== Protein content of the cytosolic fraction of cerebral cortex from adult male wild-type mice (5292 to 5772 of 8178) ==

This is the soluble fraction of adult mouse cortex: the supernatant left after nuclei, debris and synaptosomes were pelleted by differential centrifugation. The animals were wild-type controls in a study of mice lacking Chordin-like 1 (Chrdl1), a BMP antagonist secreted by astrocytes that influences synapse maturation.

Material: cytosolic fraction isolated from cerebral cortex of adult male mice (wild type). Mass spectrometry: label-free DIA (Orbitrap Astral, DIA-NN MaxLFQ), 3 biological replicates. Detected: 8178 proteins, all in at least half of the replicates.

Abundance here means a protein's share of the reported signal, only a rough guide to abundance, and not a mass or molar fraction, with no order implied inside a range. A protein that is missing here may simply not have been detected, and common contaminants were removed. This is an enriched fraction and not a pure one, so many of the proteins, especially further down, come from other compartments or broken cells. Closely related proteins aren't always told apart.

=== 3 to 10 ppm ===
  Abca7 – ATP-binding cassette sub-family A member 7
  Abhd17c – Alpha/beta hydrolase domain-containing protein 17C
  Abhd3 – Phospholipase ABHD3
  Acad11 – Acyl-CoA dehydrogenase family member 11
  Actl6a – Actin-like protein 6A
  Acvr1b – Activin receptor type-1B
  Adgrg1 – Adhesion G-protein coupled receptor G1
  Adhfe1 – Hydroxyacid-oxoacid transhydrogenase, mitochondrial
  Adora1 – Adenosine receptor A1
  Agps – Alkyldihydroxyacetonephosphate synthase, peroxisomal
  Aif1l – Allograft inflammatory factor 1-like
  Akap6
  Alkbh5 – RNA demethylase ALKBH5
  Ankrd44 – Serine/threonine-protein phosphatase 6 regulatory ankyrin repeat subunit B
  Ankrd49 – Ankyrin repeat domain-containing protein 49
  Ankrd52 – Serine/threonine-protein phosphatase 6 regulatory ankyrin repeat subunit C
  Ankzf1 – tRNA endonuclease ANKZF1
  Apool – MICOS complex subunit Mic27
  Arhgef1 – Rho guanine nucleotide exchange factor 1
  Arhgef10 – Rho guanine nucleotide exchange factor 10
  Arl5a – ADP-ribosylation factor-like protein 5A
  Armc9 – LisH domain-containing protein ARMC9
  Ascc1 – Activating signal cointegrator 1 complex subunit 1
  Asic1 – Acid-sensing ion channel 1
  Astn2 – Astrotactin-2
  Atg2a – Autophagy-related protein 2 homolog A
  Atp5pf – ATP synthase peripheral stalk subunit F6, mitochondrial
  Atrn – Attractin
  Atrnl1 – Attractin-like protein 1
  Aup1 – Lipid droplet-regulating VLDL assembly factor AUP1
  AW551984 – von Willebrand factor A domain-containing protein 5A
  Azi2 – 5-azacytidine-induced protein 2
  B3gat3 – Galactosylgalactosylxylosylprotein 3-beta-glucuronosyltransferase 3
  Baalc – Brain and acute leukemia cytoplasmic protein
  Bace1 – Beta-secretase 1
  Bckdha – 2-oxoisovalerate dehydrogenase subunit alpha, mitochondrial
  Bltp1 – Bridge-like lipid transfer protein family member 1
  Bok – Bcl-2-related ovarian killer protein
  Btbd1 – BTB/POZ domain-containing protein 1
  C7 – Complement component C7
  C8a – Complement component C8 alpha chain
  Ca10 – Carbonic anhydrase-related protein 10
  Ca11 – Carbonic anhydrase-related protein 11
  Camk1g – Calcium/calmodulin-dependent protein kinase type 1G
  Cars2 – Probable cysteine--tRNA ligase, mitochondrial
  Casc3 – Protein CASC3
  Caskin2 – Caskin-2
  Cbfb – Core-binding factor subunit beta
  Ccdc85c – Coiled-coil domain-containing protein 85C
  Ccnt2 – Cyclin-T2
  Ccp110 – Centriolar coiled-coil protein of 110 kDa
  Cd38 – ADP-ribosyl cyclase/cyclic ADP-ribose hydrolase 1
  Cd44 – CD44 antigen
  Cdr2l – Cerebellar degeneration-related protein 2-like
  Cfh – Complement factor H
  Chat – Choline O-acetyltransferase
  Chgb – Secretogranin-1
  Chlsn – Cholesin
  Chst2 – Carbohydrate sulfotransferase 2
  Ciao3 – Cytosolic iron-sulfur assembly component 3
  Clcn2 – Chloride channel protein 2
  Clcn7 – H(+)/Cl(-) exchange transporter 7
  Clip3 – CAP-Gly domain-containing linker protein 3
  Cnnm2 – Metal transporter CNNM2
  Coq7 – NADPH-dependent 3-demethoxyubiquinone 3-hydroxylase, mitochondrial
  Coq8a – Atypical kinase COQ8A, mitochondrial
  Cpne9 – Copine-9
  Crip1 – Cysteine-rich protein 1
  Crlf3 – Cytokine receptor-like factor 3
  Csf1r – Macrophage colony-stimulating factor 1 receptor
  Csmd1 – CUB and sushi domain-containing protein 1
  Ctsf – Cathepsin F
  Cuedc1 – CUE domain-containing protein 1
  Custos – Protein CUSTOS
  Cxadr – Coxsackievirus and adenovirus receptor homolog
  Cybc1 – Cytochrome b-245 chaperone 1
  Cyp4x1 – Cytochrome P450 4X1
  Cyp7b1 – Cytochrome P450 7B1
  D17h6s53e – Uncharacterized protein C6orf47 homolog
  Dcaf1 – DDB1- and CUL4-associated factor 1
  Dcaf12l1 – DDB1- and CUL4-associated factor 12-like protein 1
  Dcun1d3 – DCN1-like protein 3
  Ddr1 – Epithelial discoidin domain-containing receptor 1
  Ddx24 – ATP-dependent RNA helicase DDX24
  Dennd11 – DENN domain-containing protein 11
  Dennd6a – Protein DENND6A
  Dgat1 – Diacylglycerol O-acyltransferase 1
  Dhodh – Dihydroorotate dehydrogenase (quinone), mitochondrial
  Dhrs13 – Dehydrogenase/reductase SDR family member 13
  Dmac1 – Distal membrane-arm assembly complex protein 1
  Dnajc10 – DnaJ homolog subfamily C member 10
  Dnajc19 – Mitochondrial import inner membrane translocase subunit TIM14
  Dnajc2 – DnaJ homolog subfamily C member 2
  Dnajc24 – DnaJ homolog subfamily C member 24
  Dner – Delta and Notch-like epidermal growth factor-related receptor
  Dock11 – Dedicator of cytokinesis protein 11
  Dolk – Dolichol kinase
  Dph1 – 2-(3-amino-3-carboxypropyl)histidine synthase subunit 1
  Dph6 – Diphthine--ammonia ligase
  Dph7 – Diphthine methyltransferase
  Dpy19l1 – Protein C-mannosyl-transferase DPY19L1
  Dpy30 – Protein dpy-30 homolog
  Dtnb – Dystrobrevin beta
  Dusp19 – Dual specificity protein phosphatase 19
  Dynlt1 – Dynein light chain Tctex-type 1
  Ecd – Protein ecdysoneless homolog
  Edil3 – EGF-like repeat and discoidin I-like domain-containing protein 3
  Edrf1 – Erythroid differentiation-related factor 1
  Efnb3 – Ephrin-B3
  Ei24 – Etoposide-induced protein 2.4
  Eif4enif1 – Eukaryotic translation initiation factor 4E transporter
  Elapor1 – Endosome/lysosome-associated apoptosis and autophagy regulator 1
  Elapor2 – Endosome/lysosome-associated apoptosis and autophagy regulator family member 2
  Endog – Endonuclease G, mitochondrial
  ENO1
  Enpp4 – Bis(5'-adenosyl)-triphosphatase enpp4
  Epb41l4b – Band 4.1-like protein 4B
  Epha5 – Ephrin type-A receptor 5
  Ephb6 – Ephrin type-B receptor 6
  Ephx4 – Epoxide hydrolase 4
  Ercc4 – DNA repair endonuclease XPF
  Erg28 – Ergosterol biosynthetic protein 28 homolog
  F2 – Prothrombin
  Fadd – FAS-associated death domain protein
  Fads2 – Acyl-CoA 6-desaturase
  Fam131a – Protein FAM131A
  Far1 – Fatty acyl-CoA reductase 1
  Fbxw5 – F-box/WD repeat-containing protein 5
  Fem1b – Protein fem-1 homolog B
  Fen1 – Flap endonuclease 1
  Fetub – Fetuin-B
  Fgf13 – Fibroblast growth factor 13
  Fhit – Bis(5'-adenosyl)-triphosphatase
  Fig4 – Polyphosphoinositide phosphatase
  Fkbpl – FK506-binding protein-like
  Flt1 – Vascular endothelial growth factor receptor 1
  Fmod – Fibromodulin
  Fndc3a – Fibronectin type-III domain-containing protein 3A
  Frzb – Secreted frizzled-related protein 3
  Fv1 – Friend virus susceptibility protein 1
  Gabpa – GA-binding protein alpha chain
  Galc – Galactocerebrosidase
  Galm – Galactose mutarotase
  Galnt17 – Polypeptide N-acetylgalactosaminyltransferase 17
  Galnt9
  Gar1 – H/ACA ribonucleoprotein complex subunit 1
  Gemin6 – Gem-associated protein 6
  Gfm2 – Ribosome-releasing factor 2, mitochondrial
  Gfod2 – Glucose-fructose oxidoreductase domain-containing protein 2
  Ghdc – GH3 domain-containing protein
  Gjc3 – Gap junction gamma-3 protein
  Gla – Alpha-galactosidase A
  Glrx5 – Glutaredoxin-related protein 5, mitochondrial
  Gm28042 – Phospholipase A2
  Golm2 – Protein GOLM2
  Gpc6 – Glypican-6
  Gpkow – G-patch domain and KOW motifs-containing protein
  Gpr162 – Probable G-protein coupled receptor 162
  Grip1 – Glutamate receptor-interacting protein 1
  Grip2
  Grk5 – G protein-coupled receptor kinase 5
  Gstm4 – Glutathione S-transferase Mu 4
  Gstt3 – Glutathione S-transferase theta-3
  Gtdc1 – tRNA-queuosine alpha-mannosyltransferase
  Gtf2a1 – Transcription initiation factor IIA subunit 1
  Gtpbp3 – 5-taurinomethyluridine-[tRNA] synthase subunit GTPB3, mitochondrial
  H2-Q10 – H-2 class I histocompatibility antigen, Q10 alpha chain
  H3-3a/H3-5 – Histone H3.3
  H6pd – GDH/6PGL endoplasmic bifunctional protein
  Heca
  Herc3
  Hhatl – Protein-cysteine N-palmitoyltransferase HHAT-like protein
  Hif1an – Hypoxia-inducible factor 1-alpha inhibitor
  Hmgn5 – High mobility group nucleosome-binding domain-containing protein 5
  Hpf1 – Histone PARylation factor 1
  Hspbap1 – HSPB1-associated protein 1
  Hspg2 – Basement membrane-specific heparan sulfate proteoglycan core protein
  Ift70b – Intraflagellar transport protein 70B
  Il1rap – Interleukin-1 receptor accessory protein
  Ilrun – Protein ILRUN
  Insr – Insulin receptor
  Ints3 – Integrator complex subunit 3
  Ipo8 – Importin-8
  Irf2bp2 – Interferon regulatory factor 2-binding protein 2
  Isca2 – Iron-sulfur cluster assembly 2 homolog, mitochondrial
  Jam2 – Junctional adhesion molecule B
  Jmjd6 – Bifunctional arginine demethylase and lysyl-hydroxylase JMJD6
  Kat7 – Histone acetyltransferase KAT7
  Kazn – Kazrin
  Kcnab1 – Voltage-gated potassium channel subunit beta-1
  Kcnab3 – Voltage-gated potassium channel subunit beta-3
  Kcnd1 – A-type voltage-gated potassium channel KCND1
  Kcnt2 – Potassium channel subfamily T member 2
  Kctd21 – BTB/POZ domain-containing protein KCTD21
  Kctd3 – BTB/POZ domain-containing protein KCTD3
  Kctd9 – BTB/POZ domain-containing protein KCTD9
  Klhl20 – Kelch-like protein 20
  Klhl9 – Kelch-like protein 9
  Krit1 – Krev interaction trapped protein 1
  Kti12 – Protein KTI12 homolog
  Kxd1 – KxDL motif-containing protein 1
  Lamtor5 – Ragulator complex protein LAMTOR5
  Larp4 – La-related protein 4
  Las1l – Ribosomal biogenesis protein LAS1L
  Lgals8 – Galectin-8
  Limk2 – LIM domain kinase 2
  Lipa – Lysosomal acid lipase/cholesteryl ester hydrolase
  Lmo4 – LIM domain transcription factor LMO4
  Lpcat1 – Lysophosphatidylcholine acyltransferase 1
  Lrfn5 – Leucine-rich repeat and fibronectin type-III domain-containing protein 5
  Lrrc24 – Leucine-rich repeat-containing protein 24
  Lrrc4c – Leucine-rich repeat-containing protein 4C
  Lrrc75a – Leucine-rich repeat-containing protein 75A
  Lrrk2 – Leucine-rich repeat serine/threonine-protein kinase 2
  Lyrm4 – LYR motif-containing protein 4
  Macir – Macrophage immunometabolism regulator
  Mad2l1 – Mitotic spindle assembly checkpoint protein MAD2A
  Maip1 – m-AAA protease-interacting protein 1, mitochondrial
  Man2b1 – Lysosomal alpha-mannosidase
  Man2b2 – Epididymis-specific alpha-mannosidase
  Maneal – Glycoprotein endo-alpha-1,2-mannosidase-like protein
  Map2k5 – Dual specificity mitogen-activated protein kinase kinase 5
  Map3k13 – Mitogen-activated protein kinase kinase kinase 13
  Map3k20 – Mitogen-activated protein kinase kinase kinase 20
  Matn4 – Matrilin-4
  Mia2 – Melanoma inhibitory activity protein 2
  Mical1 – [F-actin]-monooxygenase MICAL1
  Mix23 – Protein MIX23
  Mlip – Muscular LMNA-interacting protein
  Mpped2 – Metallophosphoesterase MPPED2
  Mpv17 – Mitochondrial inner membrane protein Mpv17
  Mpv17l – Mpv17-like protein
  Mrpl10 – Large ribosomal subunit protein uL10m
  Mrpl12 – Large ribosomal subunit protein bL12m
  Mrpl23 – Large ribosomal subunit protein uL23m
  Mrpl24 – Large ribosomal subunit protein uL24m
  Mrpl27 – Large ribosomal subunit protein bL27m
  Mrpl28 – Large ribosomal subunit protein bL28m
  Mrpl4 – Large ribosomal subunit protein uL4m
  Mrpl44 – Large ribosomal subunit protein mL44
  Mrpl46 – Large ribosomal subunit protein mL46
  Mrpl9 – Large ribosomal subunit protein bL9m
  Mrps25 – Small ribosomal subunit protein mS25
  Mrps34 – Small ribosomal subunit protein mS34
  Mrps5 – Small ribosomal subunit protein uS5m
  Msmo1 – Methylsterol monooxygenase 1
  Mta1 – Metastasis-associated protein MTA1
  Mterf2 – Transcription termination factor 2, mitochondrial
  Myd88 – Myeloid differentiation primary response protein MyD88
  N4bp1 – NEDD4-binding protein 1
  Naa38 – N-alpha-acetyltransferase 38, NatC auxiliary subunit
  Nacc2 – Nucleus accumbens-associated protein 2
  Nalcn – Sodium leak channel NALCN
  Nap1l5 – Nucleosome assembly protein 1-like 5
  Napepld – N-acyl-phosphatidylethanolamine-hydrolyzing phospholipase D
  Natd1 – Protein NATD1
  Ndufaf5 – Arginine-hydroxylase NDUFAF5, mitochondrial
  Ndufaf7 – Protein arginine methyltransferase NDUFAF7, mitochondrial
  Nectin3 – Nectin-3
  Nfyc – Nuclear transcription factor Y subunit gamma
  Nipal3 – NIPA-like protein 3
  Nkrf – NF-kappa-B-repressing factor
  Noa1 – Nitric oxide-associated protein 1
  Noct – Nocturnin
  Nop10 – H/ACA ribonucleoprotein complex subunit 3
  Nprl3 – GATOR1 complex protein NPRL3
  Nrip2 – Nuclear receptor-interacting protein 2
  Nsg1 – Neuronal vesicle trafficking-associated protein 1
  Nsun6 – tRNA (cytosine(72)-C(5))-methyltransferase NSUN6
  Nt5c1a – Cytosolic 5'-nucleotidase 1A
  Nt5m – 5'(3')-deoxyribonucleotidase, mitochondrial
  Nubpl – Iron-sulfur cluster transfer protein NUBPL
  Nup160 – Nuclear pore complex protein Nup160
  Nup205
  Nup214 – Nuclear pore complex protein Nup214
  Nup85 – Nuclear pore complex protein Nup85
  Ogfrl1 – Opioid growth factor receptor-like protein 1
  Olfml3 – Olfactomedin-like protein 3
  Osbpl11 – Oxysterol-binding protein-related protein 11
  Ovca2 – Esterase OVCA2
  P2rx7 – P2X purinoceptor 7
  P4htm – Transmembrane prolyl 4-hydroxylase
  Pald1 – Paladin
  Pank1 – Pantothenate kinase 1
  Panx1 – Pannexin-1
  Panx2 – Pannexin-2
  Paqr9 – Membrane progesterone receptor epsilon
  Pard6a – Partitioning defective 6 homolog alpha
  Parp1 – Poly [ADP-ribose] polymerase 1
  Paxbp1 – PAX3- and PAX7-binding protein 1
  Pcdh19 – Protocadherin-19
  Pcdhga2
  Pcdhgb7
  Pcmtd2 – Protein-L-isoaspartate O-methyltransferase domain-containing protein 2
  Pdcd2 – Programmed cell death protein 2
  Pde11a – Dual 3',5'-cyclic-AMP and -GMP phosphodiesterase 11A
  Pex11b – Peroxisomal membrane protein 11B
  Phf6 – PHD finger protein 6
  Pip4p2 – Type 2 phosphatidylinositol 4,5-bisphosphate 4-phosphatase
  Pisd – Phosphatidylserine decarboxylase proenzyme, mitochondrial
  Pknox2 – Homeobox protein PKNOX2
  Plcb3 – 1-phosphatidylinositol 4,5-bisphosphate phosphodiesterase beta-3
  Plcd3 – 1-phosphatidylinositol 4,5-bisphosphate phosphodiesterase delta-3
  Plcd4 – 1-phosphatidylinositol 4,5-bisphosphate phosphodiesterase delta-4
  Pld2 – Phospholipase D2
  Plek – Pleckstrin
  Plekha1 – Pleckstrin homology domain-containing family A member 1
  Plekha2 – Pleckstrin homology domain-containing family A member 2
  Plekhb1 – Pleckstrin homology domain-containing family B member 1
  Plp2 – Proteolipid protein 2
  Plpp1 – Phospholipid phosphatase 1
  Plppr1 – Phospholipid phosphatase-related protein type 1
  Plxdc1 – Plexin domain-containing protein 1
  Pnkp – Bifunctional polynucleotide phosphatase/kinase
  Pnpt1 – Polyribonucleotide nucleotidyltransferase 1, mitochondrial
  Podxl2 – Podocalyxin-like protein 2
  Poglut1 – Protein O-glucosyltransferase 1
  Polr2m – DNA-directed RNA polymerase II subunit GRINL1A
  Polr3c – DNA-directed RNA polymerase III subunit RPC3
  Ppcdc – Phosphopantothenoylcysteine decarboxylase
  Ppfia4
  Ppox – Protoporphyrinogen oxidase
  Ppp1r3g – Protein phosphatase 1 regulatory subunit 3G
  Prkab1 – 5'-AMP-activated protein kinase subunit beta-1
  Prkg2 – cGMP-dependent protein kinase 2
  Prkrip1 – PRKR-interacting protein 1
  Prpf38b – Pre-mRNA-splicing factor 38B
  Prpf40b – Pre-mRNA-processing factor 40 homolog B
  Psmg4 – Proteasome assembly chaperone 4
  Ptgs1 – Prostaglandin G/H synthase 1
  Ptpmt1 – Phosphatidylglycerophosphatase and protein-tyrosine phosphatase 1
  Ptpn2 – Tyrosine-protein phosphatase non-receptor type 2
  Ptprm – Receptor-type tyrosine-protein phosphatase mu
  Ptprr – Receptor-type tyrosine-protein phosphatase R
  Pxn – Paxillin
  Rab11a – Ras-related protein Rab-11A
  Rad50 – DNA repair protein RAD50
  Rbl2 – Retinoblastoma-like protein 2
  Rbm22 – Pre-mRNA-splicing factor RBM22
  Rell1 – RELT-like protein 1
  Retreg1 – Reticulophagy regulator 1
  Rfx3 – Transcription factor RFX3
  Rgs9 – Regulator of G-protein signaling 9
  Rhof – Rho-related GTP-binding protein RhoF
  Rims2 – Regulating synaptic membrane exocytosis protein 2
  Rlig1 – RNA ligase 1
  Rmdn1 – Regulator of microtubule dynamics protein 1
  Rnf157 – E3 ubiquitin ligase Rnf157
  Rnf216 – E3 ubiquitin-protein ligase RNF216
  Rnf7 – RING-box protein 2
  Rtl8c
  Rtn4ip1 – NAD(P)H oxidoreductase RTN4IP1, mitochondrial
  Samd4b – Protein Smaug homolog 2
  Sanbr – SANT and BTB domain regulator of class switch recombination
  Scaf8 – SR-related and CTD-associated factor 8
  Scd2 – Stearoyl-CoA desaturase 2
  Scn1a – Sodium channel protein type 1 subunit alpha
  Scn3b – Sodium channel regulatory subunit beta-3
  Scn8a – Sodium channel protein type 8 subunit alpha
  Sco2 – Protein SCO2 homolog, mitochondrial
  Scube1 – Signal peptide, CUB and EGF-like domain-containing protein 1
  Sec24d
  Sema4b – Semaphorin-4B
  Sema6b – Semaphorin-6B
  Setdb1 – Histone-lysine N-methyltransferase SETDB1
  Sgce – Epsilon-sarcoglycan
  Sharpin – Sharpin
  Shisa9 – Protein shisa-9
  Sik2 – Serine/threonine-protein kinase SIK2
  Sipa1l3 – Signal-induced proliferation-associated 1-like protein 3
  Slc16a7 – Monocarboxylate transporter 2
  Slc25a14 – Brain mitochondrial carrier protein 1
  Slc25a29 – Mitochondrial basic amino acids transporter
  Slc25a44 – Solute carrier family 25 member 44
  Slc29a2 – Equilibrative nucleoside transporter 2
  Slc35b1 – Solute carrier family 35 member B1
  Slc35e1 – Solute carrier family 35 member E1
  Slc35f6 – Solute carrier family 35 member F6
  Slc7a2 – Cationic amino acid transporter 2
  Slco2b1 – Solute carrier organic anion transporter family member 2B1
  Slirp – SRA stem-loop-interacting RNA-binding protein, mitochondrial
  Slit1 – Slit homolog 1 protein
  Slitrk5 – SLIT and NTRK-like protein 5
  Smarca5 – SWI/SNF-related matrix-associated actin-dependent regulator of chromatin subfamily A member 5
  Smarcal1 – SWI/SNF-related matrix-associated actin-dependent regulator of chromatin subfamily A-like protein 1
  Smg6 – Telomerase-binding protein EST1A
  Smn1 – Survival motor neuron protein
  Smndc1 – Survival of motor neuron-related-splicing factor 30
  Smpd4 – Sphingomyelin phosphodiesterase 4
  Smpdl3b – Acid sphingomyelinase-like phosphodiesterase 3b
  Snrnp40 – U5 small nuclear ribonucleoprotein 40 kDa protein
  Sntb2 – Beta-2-syntrophin
  Snx19 – Sorting nexin-19
  Sos2 – Son of sevenless homolog 2
  Spats2l – SPATS2-like protein
  Spred1 – Sprouty-related, EVH1 domain-containing protein 1
  Sptlc1 – Serine palmitoyltransferase 1
  Srek1 – Splicing regulatory glutamine/lysine-rich protein 1
  Ssr2 – Translocon-associated protein subunit beta
  Stambpl1 – AMSH-like protease
  Stard7 – StAR-related lipid transfer protein 7, mitochondrial
  Stard8 – StAR-related lipid transfer protein 8
  Strip2 – Striatin-interacting proteins 2
  Stx2 – Syntaxin-2
  Stxbp4 – Syntaxin-binding protein 4
  Sugp2 – SURP and G-patch domain-containing protein 2
  Supv3l1 – ATP-dependent RNA helicase SUPV3L1, mitochondrial
  Surf1 – Surfeit locus protein 1
  Sytl2 – Synaptotagmin-like protein 2
  Tars2 – Threonine--tRNA ligase, mitochondrial
  Tbc1d1 – TBC1 domain family member 1
  Tbc1d19
  Tbc1d7 – TBC1 domain family member 7
  Tdrd3 – Tudor domain-containing protein 3
  Tenm3 – Teneurin-3
  Tex2 – Testis-expressed protein 2
  Thg1l – Probable tRNA(His) guanylyltransferase
  Thsd7a – Thrombospondin type-1 domain-containing protein 7A
  Tia1 – Cytotoxic granule associated RNA binding protein TIA1
  Timm8b – Mitochondrial import inner membrane translocase subunit Tim8 B
  Timmdc1 – Complex I assembly factor TIMMDC1, mitochondrial
  Tk2 – Thymidine kinase 2, mitochondrial
  Tmcc1 – Transmembrane and coiled-coil domains protein 1
  Tmem143 – Transmembrane protein 143
  Tmem177 – Transmembrane protein 177
  Tmem178a – Transmembrane protein 178A
  Tmem214 – Transmembrane protein 214
  Tmem230 – Transmembrane protein 230
  Tmem254 – Transmembrane protein 254
  Tmem41b – Transmembrane protein 41B
  Tmem47 – Transmembrane protein 47
  Tmem62 – Transmembrane protein 62
  Tmem63c – Osmosensitive cation channel TMEM63C
  Tmem94 – Transmembrane protein 94
  Tmf1 – TATA element modulatory factor
  Tmpo
  Tmppe
  Tmub1 – Transmembrane and ubiquitin-like domain-containing protein 1
  Toe1 – Target of EGR1 protein 1
  Top2b – DNA topoisomerase 2-beta
  Tor1b – Torsin-1B
  Traf3ip1 – TRAF3-interacting protein 1
  Trhde – Thyrotropin-releasing hormone-degrading ectoenzyme
  Trim37 – E3 ubiquitin-protein ligase TRIM37
  Trir – Telomerase RNA component interacting RNase
  Trmt10a – tRNA methyltransferase 10 homolog A
  Trpc4ap – Short transient receptor potential channel 4-associated protein
  Ttyh2 – Protein tweety homolog 2
  Tubg2 – Tubulin gamma-2 chain
  Tut7 – Terminal uridylyltransferase 7
  Txn2 – Thioredoxin, mitochondrial
  Tyro3 – Tyrosine-protein kinase receptor TYRO3
  Ubap2 – Ubiquitin-associated protein 2
  Ube3b – Ubiquitin-protein ligase E3B
  Ubr7 – Putative E3 ubiquitin-protein ligase UBR7
  Ubxn2a – UBX domain-containing protein 2A
  Unc79 – Protein unc-79 homolog
  Unk – RING finger protein unkempt homolog
  Upf3b
  Uqcc2 – Ubiquinol-cytochrome c reductase complex assembly factor 2
  Uqcr11 – Cytochrome b-c1 complex subunit 10
  Usp12 – Ubiquitin carboxyl-terminal hydrolase 12
  Usp48 – Ubiquitin carboxyl-terminal hydrolase 48
  Vezt – Vezatin
  Vldlr – Very low-density lipoprotein receptor
  Vsir – V-type immunoglobulin domain-containing suppressor of T-cell activation
  Wac – WW domain-containing adapter protein with coiled-coil
  Wasf2 – Actin-binding protein WASF2
  Wdr35 – WD repeat-containing protein 35
  Xkr4 – XK-related protein 4
  Yars2 – Tyrosine--tRNA ligase, mitochondrial
  Yes1 – Tyrosine-protein kinase Yes
  Ylpm1 – YLP motif-containing protein 1
  Yme1l1 – ATP-dependent zinc metalloprotease YME1L1
  Zbtb11 – Zinc finger and BTB domain-containing protein 11
  Zc3h18 – Zinc finger CCCH domain-containing protein 18
  Zc3h4 – Zinc finger CCCH domain-containing protein 4
  Zdhhc5 – Palmitoyltransferase ZDHHC5
  Zfand1 – AN1-type zinc finger protein 1
  Zfp871

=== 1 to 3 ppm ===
  Oxsm – 3-oxoacyl-[acyl-carrier-protein] synthase, mitochondrial